Homo sapiens RND3 – Rho-related GTP-binding protein RhoE

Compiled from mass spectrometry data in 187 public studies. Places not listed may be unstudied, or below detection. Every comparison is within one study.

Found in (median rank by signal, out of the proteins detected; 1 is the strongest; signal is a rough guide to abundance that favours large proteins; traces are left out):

- gingival fibroblasts (Homo sapiens with Human alphaherpesvirus 1); rank 680 of 5200 (1 study)
- HFFF-TERT fibroblasts (Homo sapiens with human cytomegalovirus); rank 1100 of 5800 (1 study)
- AC16 cells (Homo sapiens with Severe acute respiratory syndrome coronavirus 2); rank 1200 of 4400 (1 study)
- HCA2 fibroblasts; rank 780 of 2000 (1 study)
- mesangial cells; rank 1500 of 6800 (1 study)
- BLM cells; rank 1800 of 7700 (1 study)
- MD55A3 cells; rank 1800 of 7700 (1 study)
- meibomian gland carcinoma cells; rank 1300 of 3800 (1 study)
- pancreatic stellate cells; rank 780 of 1300 (1 study)
- dermal fibroblasts; rank 1700 of 5700 (9 studies, middle half 1300 to 2000)
- BJ-5ta cells; rank 2000 of 6400 (1 study)
- BJ fibroblasts; rank 1300 of 2500 (1 study)
- HFFF2 cells; rank 2100 of 6700 (1 study)
- bone marrow stromal stem cells; rank 1600 of 3700 (1 study)
- MRC-5 cells (Homo sapiens with Simian adenovirus Y25 with Severe acute respiratory syndrome coronavirus 2); rank 2000 of 5900 (1 study)
- MRC-5 cells; rank 2000 of 5900 (1 study)
- fibroblasts; rank 2000 of 5700 (6 studies, 1000 to 5100)
- prostate cancer cells; rank 1900 of 4500 (2 studies, 1400 to 2500)
- HFF-1 cells (Homo sapiens with Human betaherpesvirus 5); rank 2100 of 5100 (1 study)
- cholangiocytes; rank 2600 of 7500 (1 study)
- cultured adipocytes; rank 2300 of 6000 (1 study)
- SK-MEL-147 cells; rank 2700 of 8000 (1 study)
- limbal epithelial stem cells; rank 2000 of 4100 (1 study)
- HFF-1 cells (Homo sapiens with Monkeypox virus); rank 1700 of 3000 (1 study)
- valve interstitial cells; rank 2800 of 7600 (1 study)
- Tig120 fibroblasts; rank 1900 of 3500 (1 study)
- bronchial epithelial cells (Homo sapiens with Severe acute respiratory syndrome-related coronavirus); rank 2400 of 5400 (1 study)
- HFF-1 cells; rank 2200 of 4700 (4 studies, 1100 to 4800)
- MDA-MB-468 cells; rank 3400 of 11000 (1 study)
- trophectoderm stem cells; rank 1800 of 3000 (1 study)
- keratinocytes; rank 2400 of 4900 (1 study)
- dental pulp stem cells; rank 2300 of 4400 (1 study)
- skeletal muscle myotubes; rank 2000 of 3400 (2 studies, 1800 to 2300)
- skin fibroblasts; rank 2300 of 4300 (8 studies, middle half 1900 to 2400)
- low-grade serous ovarian carcinoma cell lines; rank 2600 of 5500 (1 study)
- LPS141 cells; rank 3200 of 8200 (1 study)
- olfactory neuroepithelial cells; rank 1900 of 2900 (1 study)
- bronchial epithelial cells; rank 2700 of 5500 (1 study)
- bronchial epithelial cells (Homo sapiens with Severe acute respiratory syndrome coronavirus 2); rank 2600 of 5400 (1 study)
- HaCaT cells (Homo sapiens with Human alphaherpesvirus 1); rank 2800 of 5800 (1 study)
- 1321N1 cells; rank 3800 of 11000 (1 study)
- U-87 MG cells; rank 3300 of 7900 (2 studies, 2600 to 4000)
- fibroblasts (Homo sapiens with Human betaherpesvirus 5); rank 3100 of 6900 (1 study)
- cancer-associated fibroblasts; rank 3100 of 6700 (2 studies, 2400 to 3800)
- THP-1 macrophages; rank 2900 of 5900 (2 studies, 2800 to 3100)
- foreskin fibroblasts; rank 2100 of 3000 (3 studies, 1600 to 3700)
- OV81.2 cells; rank 3300 of 7200 (1 study)
- 1BR3-hTERT cells; rank 3400 of 7400 (1 study)
- IMR-90 cells; rank 3500 of 7500 (1 study)
- HFFF-TERT fibroblasts (Homo sapiens with Vaccinia virus); rank 3400 of 6900 (2 studies, 3100 to 3600)
- DKFZ-BT40 cells; rank 3100 of 5600 (1 study)
- OV231 cells; rank 3500 of 7200 (1 study)
- HFFF-TERT fibroblasts; rank 3500 of 6900 (2 studies, 3000 to 3900)
- A-498 cells; rank 3600 of 7400 (1 study)
- head and neck squamous cell carcinoma tumor; rank 4100 of 9200 (1 study)
- THP-1 macrophages (Homo sapiens with Vaccinia virus); rank 3600 of 7200 (1 study)
- mesenchymal stem cells; rank 3600 of 7200 (2 studies, 3100 to 4100)
- induced hepatocytes; rank 3300 of 5900 (1 study)
- NCI-H2030 cells; rank 3900 of 7900 (1 study)
- OVCAR-3 cells; rank 3800 of 7300 (1 study)
- tumor pericytes; rank 3300 of 5600 (1 study)
- embryoid bodies; rank 4200 of 9000 (1 study)
- MDA-MB-231 cells; rank 4300 of 9500 (2 studies, 3400 to 5300)
- bone marrow mesenchymal stromal cells; rank 3500 of 5800 (1 study)
- osteoblasts; rank 3800 of 7100 (1 study)
- synovial fibroblasts; rank 3600 of 6000 (1 study)
- PC-3 cells; rank 4500 of 9000 (1 study)
- Hs 578T cells; rank 3500 of 5600 (2 studies, 3500 to 3600)
- MCF10A cells; rank 3800 of 6300 (1 study)
- neural progenitor cells; rank 4100 of 7500 (2 studies, 3400 to 4800)
- OECM-1 cells; rank 3900 of 6700 (1 study)
- ARPE-19 cells; rank 3900 of 6600 (2 studies, 3400 to 4300)
- cerebral organoids; rank 4100 of 7200 (2 studies, 3800 to 4300)
- induced pluripotent stem cells; rank 4200 of 7800 (3 studies, 3500 to 4600)
- embryonic stem cells; rank 4600 of 9000 (1 study)
- SK-MEL-28 cells; rank 5100 of 11000 (1 study)
- iPSC-derived neural cells; rank 4500 of 8300 (1 study)
- DKFZ-BT66 cells; rank 3800 of 5700 (1 study)
- HEK293 cells; rank 4800 of 9100 (4 studies, 3500 to 7300)
- EGI-1 cells; rank 3800 of 5800 (1 study)
- HaCaT cells; rank 4200 of 7100 (2 studies, 2900 to 5600)
- HFFF-TERT fibroblasts (Homo sapiens with Human betaherpesvirus 5); rank 4200 of 7000 (2 studies, 3300 to 5100)
- TIG-3 cells; rank 4100 of 6700 (1 study)
- HT-1080 cells; rank 4900 of 8900 (1 study)
- MelJuSo cells; rank 4200 of 6700 (1 study)
- U2OS cells; rank 4600 of 7800 (2 studies, 3900 to 5300)
- pericytes; rank 4300 of 6500 (1 study)
- induced neurons; rank 5000 of 8700 (2 studies)
- skin organoid epidermis; rank 4600 of 7100 (1 study)
- WM239A cells; rank 4700 of 7200 (1 study)
- Calu-3 cells (Homo sapiens with Severe acute respiratory syndrome coronavirus 2); rank 4800 of 7400 (1 study)
- Merkel cell carcinoma xenograft tumor (Homo sapiens with Mus musculus); rank 5800 of 11000 (1 study)
- kidney tubular epithelial cells; rank 5400 of 9200 (1 study)
- umbilical vein endothelial cells; rank 4500 of 6500 (1 study)
- A431 cells; rank 5000 of 8000 (2 studies, 4900 to 5200)
- medulloblastoma; rank 4800 of 7200 (1 study)
- HFFF2 cells (Homo sapiens with Human betaherpesvirus 5); rank 4700 of 6800 (1 study)
- fibroblasts (Homo sapiens with Murine respirovirus); rank 4900 of 7300 (1 study)
- microglia; rank 5000 of 7200 (1 study)
- SK-MEL-2 cells; rank 5200 of 8000 (1 study)
- LS180 cells; rank 6100 of 11000 (1 study)
- SW1990 cells; rank 4900 of 7000 (1 study)
- iPSC-derived neuronal cells; rank 5200 of 7600 (1 study)
- SH-SY5Y cells; rank 5700 of 8400 (3 studies, 4800 to 5800)
- MCF7 cells; rank 6000 of 8900 (1 study)
- PSN1 cells; rank 6200 of 8900 (1 study)
- D283 Med cells; rank 6500 of 9600 (1 study)
- colorectal tumor; rank 6900 of 10000 (1 study)

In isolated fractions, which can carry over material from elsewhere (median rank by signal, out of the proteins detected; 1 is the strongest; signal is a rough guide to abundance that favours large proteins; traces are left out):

- placental mesenchymal stromal cells, extracellular vesicles; rank 240 of 880 (1 study)
- trophectoderm stem cells, extracellular vesicles; rank 620 of 2300 (1 study)
- engineered vascular tissue, ECM-enriched extract (guanidine); rank 1500 of 7800 (1 study)
- foreskin fibroblasts, cytoplasm; rank 1500 of 5900 (1 study)
- IMR-90 cells, insoluble fraction; rank 1600 of 7300 (1 study)

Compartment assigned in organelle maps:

- plasma membrane (UniProt gives Golgi); fibroblasts, iNeurons
- cytoplasm (UniProt gives Golgi); MRC-5 cells

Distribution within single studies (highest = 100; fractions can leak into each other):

- pleura cancer cell lines 100, thyroid cancer cells 85, central nervous system cancer cell lines 53, biliary tract cancer cell lines 49, down to haematopoietic and lymphoid cancer cell lines 7
- HCC1954 cells 100, BT-549 cells 95, HCC70 cells 42, HCC1569 cells 41, down to LCC2 cells 17
- BT-20 cells 100, SUM149PT cells 97, HCC38 cells 81, MDA-MB-157 cells 71, down to MCF7 cells 28
- MDA-MB-231 cells 100, BT-549 cells 84, MDA-MB-468 cells 81, HCC1599 cells 78, down to HCC2157 cells 47
- foreskin fibroblasts 100, induced pluripotent stem cells 25, embryoid bodies 23
- foreskin fibroblasts 100, embryoid bodies 41, embryonic stem cells 33
- foreskin fibroblasts 100, embryoid bodies 26, embryonic stem cells 21
- fractions of trophectoderm stem cells: extracellular vesicles 100, whole 16
- BLM cells 100, SK-MEL-147 cells 50, LPS141 cells 39, NCI-H2030 cells 26, down to NCI-H1975 cells 8
- pancreatic stellate cells 100

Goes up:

- human A375 melanoma cells; riboflavin-deficient vs 1 µM riboflavin medium, 96 h: 1.6× (n=5)
- human A431 epidermoid carcinoma cells; gefitinib (24 h) vs untreated, both with control siRNA: 1.6× (n=3)
- human A431 epidermoid carcinoma cells; gefitinib (48 h) vs untreated, both with control siRNA: 1.5× (n=3)
- human A549 cells; influenza A virus infection (18 h) vs mock: 1.6× (n=3)
- differentiated polarized monolayers of human ARPE-19 cells; LPS (24 h) vs untreated: 1.6× (n=3)
- human ASC/TERT1 adipose-derived mesenchymal stem cells carrying an empty vector; osteogenic induction for 14 days vs growth medium (day 0), mock control cells: 2× (n=3)
- cultured human brain endothelial cells; interferon gamma vs untreated: 2× (n=3)
- primary human brain microvascular endothelial cells; paraquat (100 µM, 24 h) vs untreated: 3× (n=3)
- primary normal human bronchial epithelial cells (NHBE) grown in culture; DZNep vs vehicle, mock-infected: 1.6× (n=6)
- human BxPC-3 pancreatic ductal adenocarcinoma cells; RS-35d (20 µM, 24 h) vs DMSO vehicle: quantified only in RS-35d (n=3)
- human Calu-3 lung adenocarcinoma cells; alpha variant SARS-CoV-2 (7 days) vs not infected: 1.5× (n=3)
- cultured human cells; STM METTL3 inhibitor vs DMSO: 1.5× (n=4)
- human neural stem cells differentiated in culture for 14 days vs human neural stem cells in culture; 14 days of differentiation (PBS) vs undifferentiated: 1.7× (n=3)
- human fibroblast cells; Sendai virus (6 h) vs uninfected: 1.3× (n=2)
- human fibroblast cells; Sendai virus (8 h) vs uninfected: 1.3× (n=2)
- human foreskin fibroblast line hFF; SBDS siRNA vs AllStars control siRNA, 2 days: 1.4× (n=3)
- human foreskin fibroblasts (HFF); 10 uM niclosamide vs DMSO: 2.2× (n=3, technical repeats)
- patient-derived GNS166 glioma stem cells cultured as adherent neural stem cell cultures; 5 µM FRB44 vs untreated: 1.6× (n=4)
- human GSC456 glioblastoma stem cells; YRDC knockdown vs control knockdown, both in high threonine medium: 1.4× (n=4)
- human HCC827 lung adenocarcinoma cells; gefitinib-resistant HCC827/GR vs parental HCC827: 1.8× (n=3)
- mitochondria isolated from human HEK293 cells; MG132 vs untreated, in wild type: 2.7× (n=3)
- human HEK293 wild-type cells; hypoxia (1% O2, 1 week) vs normoxia (21% O2): 2.9× (n=3)
- human HEK293T cells; MG132 vs DMSO in complete medium: quantified only in MG132 complete (n=4)
- human HFFF-TERT fibroblasts; MG132 (from 2 h after infection) vs no MG132, in vaccinia virus infection at 12 h: 3.7× (n=3)
- human HFFF-TERT telomerase-immortalised foreskin fibroblasts; MVA infection with cytosine arabinoside (18 h) vs mock-infected: 2.6× (n=2)
- human HMC3 microglial cells; narciclasine (24 h) vs DMSO: 2.8× (n=3)
- human HT-1080 fibrosarcoma cells; elesclomol with CuCl2 vs vehicle (DMSO): 2.5× (n=3)
- human HT-1080 fibrosarcoma cells; RSL3 vs vehicle (DMSO): 1.4× (n=3)
- human HT-1080 cells; NCGC-6782 (1 µM, 24 h) vs DMSO: 5.2× (n=4)
- human HT-1080 cells; BSO vs untreated, in PSTK knockout cells: 3.5× (n=5)
- human Huh7.5 hepatoma cells transduced with lentivirus; dengue virus 2 infection vs mock, in empty-vector control cells: 3× (n=5)
- proliferative early-passage human IMR90 lung fibroblasts; serum starvation (0.01% FBS, 1 day) vs complete medium: 1.7× (n=3)
- human IMR90 lung fibroblasts; 8 uM Bortezomib (4 h) vs untreated, proliferative cells: 1.9× (n=4)
- human IMR90 lung fibroblasts; 8 uM Bortezomib (4 h) vs untreated, senescent cells: 1.9× (n=4)
- induced hepatocytes differentiated from human iPSCs in culture vs human induced pluripotent stem cells; induced hepatocytes vs iPSCs, both control: 1.6× (n=5)
- decellularized extracellular matrix deposited by iPSC-derived cardiac fibroblasts; pro-fibrotic conditions (no bFGF, higher seeding density) vs control (bFGF): 2.7× (n=3)
- human induced pluripotent stem cells differentiated into keratinocytes in culture; day 17 of differentiation vs day 0: 1.9× (n=5)
- human iPSC-derived macrophages (KOLF2 line) differentiated in culture; LPS (6 h) vs unstimulated: 3.2× (n=3)
- human iPSC-derived macrophages (KOLF2 line) differentiated in culture; LPS (24 h) vs unstimulated: 2.7× (n=3)
- human Ff-I01 iPSCs differentiated into hepatocyte-like cells in 2D culture; day 17 of differentiation vs day 0 iPSCs: 14× (n=2)
- human Ff-I01 iPSCs differentiated into hepatocyte-like cells in 2D culture; day 21 of differentiation vs day 0 iPSCs: 5.1× (n=3)
- human JMSU1 bladder cancer cells; erdafitinib-resistant vs parental: 2.1× (n=3)
- early-stage non-small cell lung cancer tumours; squamous cell carcinoma vs adenocarcinoma: 1.5× (n=32)
- human MCF7 breast cancer cells; tamoxifen-resistant (TAMR) cells with 4-hydroxytamoxifen vs parental cells in normal medium: quantified only in TAMR (n=3)
- human MDA-MB-231 breast cancer cells; palbociclib (7 days) vs DMSO, serum-free medium for the last 24 h: 1.4× (n=3)
- human MDA-MB-231 triple-negative breast cancer cells; TR-57 (150 nM, 48 h) vs DMSO vehicle: 11× (n=11)
- human primary myoblasts from quadriceps muscle; Zika virus Pf13 (48 h) vs mock-infected: quantified only in Pf13 48 h (n=3)
- human NCI-H1944 lung adenocarcinoma cells; IFN-γ (48 h) vs no IFN-γ, both with negative control siRNA: 3.1× (n=3)
- human NCI-H1944 lung adenocarcinoma cells; IFN-γ (48 h) vs no IFN-γ, both with PTP4A1 siRNA: 1.3× (n=3)
- human NCI-H660 cells; compound T (48 h) vs DMSO: 1.7× (n=3)
- human PaTu-8988T pancreatic cancer cells; 5 uM brequinar (24 h) vs DMSO: 1.3× (n=3)
- human PC3 cells; compound T (48 h) vs DMSO: 5.7× (n=3)
- human PC-3 prostate cancer cells; β-boswellic acid (50 µM, 48 h) vs untreated: 2.5× (n=3)
- human ReNcell neural stem cells differentiated into neurons; day 3 vs day 0 of neuronal induction, 2D culture: 3.2× (n=2)
- human ReNcell neural stem cells differentiated into neurons; day 8 vs day 0 of neuronal induction, 2D culture: 2.8× (n=2)
- human ReNcell neural stem cells differentiated into neurons; day 18 vs day 0 of neuronal induction, 2D culture: 2.4× (n=2)
- human ReNcell neural stem cells differentiated into neurons; day 3 vs day 0 of neuronal induction, 3D culture: 2.4× (n=2); this study has 2 more such comparisons
- human induced pluripotent stem cell-derived retinal pigment epithelium monolayers; 12 h after enzymatic dissociation vs undissociated monolayer: 2.8× (n=3)
- human induced pluripotent stem cell-derived retinal pigment epithelium monolayers; 48 h after enzymatic dissociation vs undissociated monolayer: 2.2× (n=3)
- human RPE1 cells arrested in G1 with palbociclib; palbociclib 6 days vs 2 days: 1.5× (n=3)
- human RPE1 cells arrested in G1 with palbociclib; palbociclib alone (enlarged) vs palbociclib plus Torin1 for 6 days: 1.5× (n=3)
- in vitro differentiated human SGBS adipocytes; 10 µM TBBPA vs DMSO (8 days): 7.6× (n=4)
- in vitro differentiated human SGBS adipocytes; 10 µM TCBPA vs DMSO (8 days): 2.9× (n=4)
- human SW620 colorectal adenocarcinoma cells vs human SW480 colorectal adenocarcinoma cells; SW620 vs SW480 cells: 1.6× (n=3)
- PMA-differentiated human THP-1 macrophages; heat-inactivated MVA (12 h) vs mock-infected (12 h): 1.6× (n=2)
- human U2OS osteosarcoma cells; Nutlin-3a (24 h) vs DMSO, in parental cells: 2.5× (n=10)
- human U2OS osteosarcoma cells; Nutlin-3a (24 h) vs DMSO, in RFX7 knock-out cells: 1.5× (n=10)
- human U2OS cells; Bardoxolone vs DMSO: 1.6× (n=4)
- primary human umbilical vein endothelial cells (HUVEC); 1 mM glyoxal (48 h) vs untreated: 1.8× (n=4)
- human UM-Chor1 chordoma cells expressing Cas9; TBXT-inhibiting DARPin D4 vs control DARPin E3_5, both with non-targeting sgRNA: 1.6× (n=3)
- human UM-Chor1 chordoma cells expressing Cas9; TBXT-inhibiting DARPin D4 vs control DARPin E3_5, both with IGFBP3 knockout: 1.7× (n=3)

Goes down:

- human 22Rv1 prostate cancer cells vs human RWPE-1 benign prostate epithelial cells; 22Rv1 prostate cancer cells vs benign RWPE-1 cells, both in MEM: quantified only in RWPE-1 MEM (n=3)
- human A549-ACE2 cells; SARS-CoV-2 infection (24 h) vs uninfected: 1.5× (n=2)
- surgically resected breast tissue from patients with triple-negative breast cancer; triple-negative breast tumor vs matched adjacent non-tumor tissue: 2.3× (n=9)
- cultured human cells (FamC set); Torin plus CK2 inhibitor vs Torin alone: 1.4× (n=4)
- cultured human cells (FamB set); Torin plus CK2 inhibitor vs Torin alone: 1.4× (n=4)
- extracellular matrix purified from cultured human dermal fibroblasts with inducible shRNA, treated with sorbitol; doxycycline-induced anti-PRSS35 shRNA vs anti-PRSS35 shRNA without doxycycline (DMSO): 1.7× (n=3)
- human gingival fibroblasts cultured in vitro; HSV-1 infection 36 h vs 0 h: 1.6× (n=3)
- human gingival fibroblasts cultured in vitro; HSV-1 infection 48 h vs 0 h: 1.7× (n=3)
- human HFFF-TERT telomerase-immortalised foreskin fibroblasts; MVA infection (8 h) vs mock-infected: 1.5× (n=2)
- human HFFF-TERT telomerase-immortalised foreskin fibroblasts; MVA infection (12 h) vs mock-infected: 1.8× (n=2)
- human HFFF-TERT telomerase-immortalised foreskin fibroblasts; MVA infection (18 h) vs mock-infected: 1.7× (n=2)
- H9 human embryonic stem cells differentiating into induced neurons by NGN2 induction; day 1 vs day 0 of neuronal differentiation: 13× (n=2)
- H9 human embryonic stem cells differentiating into induced neurons by NGN2 induction; day 2 vs day 0 of neuronal differentiation: 43× (n=2)
- H9 human embryonic stem cells differentiating into induced neurons by NGN2 induction; day 4 vs day 0 of neuronal differentiation: 13× (n=2)
- H9 human embryonic stem cells differentiating into induced neurons by NGN2 induction; day 6 vs day 0 of neuronal differentiation: 11× (n=2); this study has 3 more such comparisons
- human induced pluripotent stem cells 201B7 vs human dermal fibroblasts HDF1388 in culture; iPSC 201B7 vs parental dermal fibroblasts: 7.3× (n=3)
- human KOLF2.1J iPSCs differentiated into neurons in culture; day 7 of neuronal differentiation vs undifferentiated iPSCs: 4× (n=5)
- human iPSC-derived (KOLF2.1J) neurons differentiated for 21 days; HSV-1 (MOI 1, 5 days) vs mock infection: 1.5× (n=3)
- human Ff-I01 iPSCs differentiated into hepatocyte-like cells in 2D culture; day 7 of differentiation vs day 0 iPSCs: 5.4× (n=3)
- human Ff-I01 iPSCs differentiated into hepatocyte-like cells in 2D culture; day 9 of differentiation vs day 0 iPSCs: 8.1× (n=3)
- human Ff-I01 iPSCs differentiated into hepatocyte-like cells in 2D culture; day 11 of differentiation vs day 0 iPSCs: 2.3× (n=3)
- human LNCaP prostate cancer cells vs human RWPE-1 benign prostate epithelial cells; LNCaP prostate cancer cells vs benign RWPE-1 cells, both in MEM: quantified only in RWPE-1 MEM (n=3)
- human LX2 hepatic stellate cells; TGFb vs serum-free medium alone: 1.6× (n=3)
- human MCF-7 breast cancer cells FACS-sorted from 3D spheroids; co-culture with neural progenitor cells vs spheroids alone: 1.8× (n=4)
- primary human myotubes differentiated in culture from skeletal muscle myoblasts in serum-free medium; IGF1 supplementation vs none, day 3 of differentiation: 2.1× (n=4)
- primary human myotubes differentiated in culture from skeletal muscle myoblasts in serum-free medium; IGF1 supplementation vs none, day 7 of differentiation: 2.3× (n=4)
- primary human myotubes differentiated in culture from skeletal muscle myoblasts in serum-free medium; IGF1 supplementation vs none, day 9 of differentiation: 2.7× (n=4)
- primary human myotubes differentiated in culture from skeletal muscle myoblasts in serum-free medium; IGF1 supplementation vs none, day 10 of differentiation: 1.9× (n=4)
- human PC3 prostate cancer cells vs human RWPE-1 benign prostate epithelial cells; PC3 prostate cancer cells vs benign RWPE-1 cells, both in MEM: 1.7× (n=3)
- human RWPE-1 benign prostate epithelial cells; KSFM vs MEM culture medium in RWPE-1 cells: 2.2× (n=3)
- human T-5H-FC#1 myxoid liposarcoma model cells transduced with lentiviral shRNA, grown as adherent monolayer cultures; GPX1 shRNA knockdown vs non-targeting control shRNA: 3.7× (n=3)

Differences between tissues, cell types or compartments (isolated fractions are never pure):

- Homo sapiens; fibroblasts vs iPSCs: 3.6× higher (n=3)
- Homo sapiens; foreskin fibroblasts vs H9 embryonic stem cells: 3× higher (n=3)
- Homo sapiens; foreskin fibroblasts vs HS980 embryonic stem cells: 4.4× higher (n=3)
- Homo sapiens foreskin fibroblasts; nuclear vs cytoplasmic fraction, mock-infected: 3.7× lower (n=3)
- Homo sapiens; HepG2 cells vs PH5CH hepatocytes: 100× lower (n=3)
- Homo sapiens; HLE cells vs PH5CH hepatocytes: quantified only in PH5CH (n=3)
- Homo sapiens trophectoderm stem cells; extracellular vesicles vs whole cell lysate: 6.7× higher (n=6)

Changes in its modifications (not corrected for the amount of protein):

- S218 phosphorylation (P61587): human cardiac myocytes (HCM) in culture; 10% serum (10 min) vs untreated: 2.4× higher (n=4)
- S218 phosphorylation (P61587): human DLD-1 cells; 10% serum (10 min) vs untreated: 2.3× higher (n=4)
- S218 phosphorylation (P61587): human ML-1 cells; 10% serum (10 min) vs untreated: 1.8× higher (n=4)